TM2D3 (TM2 domain-containing protein 3) in Homo sapiens

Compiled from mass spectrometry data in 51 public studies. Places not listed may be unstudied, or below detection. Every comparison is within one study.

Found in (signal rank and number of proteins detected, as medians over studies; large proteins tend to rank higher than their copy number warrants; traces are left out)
- Flp-In T-REx 293 cells — rank 3100 of 8300 (1 study)
- BE(2)-C cells — rank 3800 of 7400 (1 study)
- cardiac endothelial cells — rank 4100 of 8400 (1 study)
- mesenchymal stem cells — rank 3800 of 6800 (1 study)
- HUVEC — rank 4200 of 8500 (1 study)
- HEK293T cells — rank 4000 of 7200 (7 studies, 2300 to 6000)
- blood outgrowth endothelial cells — rank 4400 of 8300 (1 study)
- myocardium — rank 3800 of 6000 (1 study)
- fibroblasts — rank 4300 of 7600 (1 study)
- HepG2 cells — rank 4300 of 6900 (2 studies, 3900 to 4700)
- N/TERT-1 keratinocytes — rank 4400 of 6900 (1 study)
- JJN-3 cells — rank 5000 of 8400 (1 study)
- glioma stem cells — rank 4600 of 7000 (1 study)
- HT-1080 cells — rank 5200 of 8900 (1 study)
- liver endothelial cells — rank 5100 of 8400 (1 study)
- A549 cells — rank 5000 of 8000 (2 studies, 4600 to 5400)
- IMR-90 cells — rank 5000 of 8100 (1 study)
- kidney endothelial cells — rank 5100 of 8500 (1 study)
- hESC-derived organoids — rank 4800 of 7200 (1 study)
- HEK293 cells — rank 5400 of 8400 (8 studies, middle half 5000 to 5800)
- SH-SY5Y cells — rank 5500 of 8600 (2 studies, 5100 to 5800)
- induced pluripotent stem cells — rank 5200 of 7800 (2 studies, 5200 to 5300)
- brain endothelial cells — rank 5500 of 8500 (1 study)
- iPSC-derived macrophages — rank 5800 of 9100 (1 study)
- HCT116 cells — rank 5700 of 8300 (1 study)
- lung endothelial cells — rank 5800 of 8500 (1 study)
- aortic endothelial cells — rank 5900 of 8600 (1 study)
- kidney tubular epithelial cells — rank 6200 of 9200 (1 study)
- SK-MEL-28 cells — rank 7400 of 11000 (1 study)

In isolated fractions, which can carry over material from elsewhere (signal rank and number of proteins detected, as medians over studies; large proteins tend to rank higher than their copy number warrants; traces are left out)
- NB-EBC1 cells, plasma membrane — rank 930 of 5000 (1 study)
- T128 cells, cell surface — rank 780 of 2800 (1 study)
- NBL-S cells, plasma membrane — rank 1300 of 4800 (1 study)

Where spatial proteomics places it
- mitochondrion (UniProt gives membrane) — NCI-H2009 cells
- endoplasmic reticulum, including peroxisome — NCI-H322 cells
- endoplasmic reticulum — HEK293 cells

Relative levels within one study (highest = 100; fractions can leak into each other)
- upper aerodigestive tract cancer cell lines 100, soft tissue cancer cell lines 99, autonomic ganglia cancer cell lines 89, bone cancer cell lines 86, down to haematopoietic and lymphoid cancer cell lines 41
- HCC1569 cells 100, LCC2 cells 74, MCF7 cells 68, SK-BR-3 cells 67, down to HCC1937 cells 40
- SUM149PT cells 100, T47D cells 87, MDA-MB-157 cells 81, CAL-51 cells 64, down to HCC1419 cells 28

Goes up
- EBV infection (28 days) vs uninfected [primary B cells isolated from human peripheral blood and cultured]: 3.4-fold (n=3)
- 5 µM FRB44 vs untreated [patient-derived GNS166 glioma stem cells cultured as adherent neural stem cell cultures]: 1.6-fold (n=4)
- 5 µM FRB56 vs untreated [patient-derived GNS166 glioma stem cells cultured as adherent neural stem cell cultures]: 1.6-fold (n=4)
- abasic-modified miR-34a vs negative control siRNA [human HEK293T cells]: 1.4-fold (n=5)
- Inflachromene (5 days) vs untreated [proliferative early-passage human IMR90 lung fibroblasts]: 1.7-fold (n=3)
- KANSL2 overexpression vs empty-vector control [human NCI-H929 multiple myeloma cells]: 1.3-fold (n=4)

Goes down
- embryoid body differentiation vs undifferentiated stem cells [embryoid bodies differentiated from human HS980 embryonic stem cells vs human HS980 embryonic stem cells]: 1.3-fold (n=3)
- BI03058451 (1 µM, 24 h) vs DMSO [human HEK293 cells]: 2-fold (n=3)
- cycloheximide (100 µg/ml, 24 h) vs DMSO [human HEK293 cells]: 2.2-fold (n=3)
- CC-885 (1 µM, 24 h) vs DMSO [human HEK293 cells]: 2.3-fold (n=3)
- doxycycline-induced SPG7 E409Q vs uninduced (DMSO) [human HEK cells with inducible His-tagged SPG7]: 1.7-fold (n=5)
- day 8 vs day 0 of neuronal differentiation [H9 human embryonic stem cells differentiating into induced neurons by NGN2 induction]: 1.4-fold (n=2)
- compound T (48 h) vs DMSO [human NCI-H660 cells]: quantified only in H660 DMSO (n=3)
- 10 µM TBBPA vs DMSO (8 days) [in vitro differentiated human SGBS adipocytes]: 1.8-fold (n=4)

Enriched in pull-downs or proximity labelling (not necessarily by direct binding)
- RP11-433J24.5 microprotein pull-down vs FLAG control [anti-FLAG pull-downs from human cells expressing FLAG-tagged constructs]: quantified only in RP11-433J24.5 bait (n=3)
- ER-tag anti-HA IP vs control-tag IP [human HEK293T cells expressing EMC3-mScarlet epitope-tag constructs]: quantified only in ER IP (n=3)